**ZMO0674 – Cupin domain-containing protein, Zymomonas mobilis**

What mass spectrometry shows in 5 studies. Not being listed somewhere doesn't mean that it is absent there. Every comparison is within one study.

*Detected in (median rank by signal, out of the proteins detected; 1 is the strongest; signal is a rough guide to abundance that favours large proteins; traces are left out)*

• cultured cells [rank 1100 of 1700 (1 study)]

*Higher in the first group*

• oxygen exposure for 15 min vs anaerobic time zero [Zymomonas mobilis ZM4 cultures in minimal glucose medium]: 1.5x (n=3)
• oxygen exposure for 30 min vs anaerobic time zero [Zymomonas mobilis ZM4 cultures in minimal glucose medium]: 1.8x (n=3)
• oxygen exposure for 60 min vs anaerobic time zero [Zymomonas mobilis ZM4 cultures in minimal glucose medium]: 1.7x (n=3)
• oxygen exposure for 120 min vs anaerobic time zero [Zymomonas mobilis ZM4 cultures in minimal glucose medium]: 1.7x (n=3)
• cellobiose-adapted growth vs glucose growth [cell pellets of Zymomonas mobilis ZM4 expressing Caulobacter crescentus glycosyl hydrolase GH3]: 5.5x (n=3)
• sucrose-adapted growth vs glucose growth [cell pellets of Zymomonas mobilis ZM4 expressing Caulobacter crescentus glycosyl hydrolase GH3]: 3.2x (n=3)
• cellobiose-adapted growth vs glucose growth [extracellular fraction (culture supernatant) of Zymomonas mobilis ZM4 expressing Caulobacter crescentus glycosyl hydrolase GH3]: 3.1x (n=3)
• sucrose-adapted growth vs glucose growth [extracellular fraction (culture supernatant) of Zymomonas mobilis ZM4 expressing Caulobacter crescentus glycosyl hydrolase GH3]: 1.7x (n=3)
• aerobic vs anaerobic growth, rich medium, growth phase [Zymomonas mobilis ZM4 cells grown in rich medium with glucose]: quantified only in RMG aerobic growth (n=3)
• aerobic vs anaerobic growth, rich medium, stationary phase [Zymomonas mobilis ZM4 cells grown in rich medium with glucose]: quantified only in RMG aerobic stationary (n=3)
• minimal vs rich medium, anaerobic, growth phase [Zymomonas mobilis ZM4 cells grown in minimal medium with glucose vs Zymomonas mobilis ZM4 cells grown in rich medium with glucose]: quantified only in MMG anaerobic growth (n=3)
• minimal vs rich medium, anaerobic, stationary phase [Zymomonas mobilis ZM4 cells grown in minimal medium with glucose vs Zymomonas mobilis ZM4 cells grown in rich medium with glucose]: quantified only in MMG anaerobic stationary (n=3)
• ammonium-limited shift to N2 fixation (2 h) vs ammonium-replete control at 2 h [anaerobic minimal-medium cultures of Zymomonas mobilis ZM4 grown on glucose]: 1.7x (n=2)
• 6 h vs first sample during ammonium-limited shift to N2 fixation [anaerobic minimal-medium cultures of Zymomonas mobilis ZM4 grown on glucose]: 3.9x (n=3)

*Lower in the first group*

• 25% hydrolysate vs minimal medium [Zymomonas mobilis ZM4 cultures grown anaerobically]: 3x (n=3)
• 50% hydrolysate vs minimal medium [Zymomonas mobilis ZM4 cultures grown anaerobically]: 2.7x (n=3)
• 100% hydrolysate vs minimal medium [Zymomonas mobilis ZM4 cultures grown anaerobically]: 1.5x (n=3)